Oryza sativa LOC_Os12g12560 (NADP-dependent oxidoreductase P2, putative, expressed)

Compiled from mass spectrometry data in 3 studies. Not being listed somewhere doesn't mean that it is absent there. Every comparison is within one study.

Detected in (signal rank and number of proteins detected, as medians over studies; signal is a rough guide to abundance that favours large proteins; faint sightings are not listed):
  leaf (Oryza sativa with Magnaporthe oryzae)	rank 300 of 2300 (1 study)
  leaf	rank 770 of 4500 (2 studies, 690 to 850)
  seedling	rank 1600 of 4200 (1 study)